# atpH, ATP synthase subunit delta, Bacillus subtilis

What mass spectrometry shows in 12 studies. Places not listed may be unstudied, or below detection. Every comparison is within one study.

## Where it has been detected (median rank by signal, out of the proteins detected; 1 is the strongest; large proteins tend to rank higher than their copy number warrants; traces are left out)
pellicle biofilm — no. 360 of 2500 (1 study)
cultured cells — no. 320 of 1700 (8 studies, middle half 280 to 380)
spores and germinating cells — no. 650 of 1500 (1 study)
spores — no. 760 of 1500 (2 studies, 430 to 1100)

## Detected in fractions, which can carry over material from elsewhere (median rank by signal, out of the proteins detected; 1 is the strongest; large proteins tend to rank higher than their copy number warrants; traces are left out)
cultured cells, soluble fraction — no. 350 of 1700 (1 study)

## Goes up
Bacillus subtilis strain 168 (KM0) cells grown in mineral salt medium | 75 g/L surfactin (10 min) vs untreated | 2.5× (n=3)

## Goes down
Bacillus subtilis PY79 wild-type cells | 3% ethanol (60 min) vs untreated | 1.6× (n=3)
Bacillus subtilis PY79 cells with clean deletion of rsbRA-rsbS and all other stressosome components | 3% ethanol (60 min) vs untreated, in stressosome deletion strain | 1.8× (n=3)
Bacillus subtilis PY79 cells with stop codons in rsbRA and rsbS and deletion of other stressosome components | 3% ethanol (60 min) vs untreated, in rsbRA/rsbS stop-codon strain | 1.7× (n=3)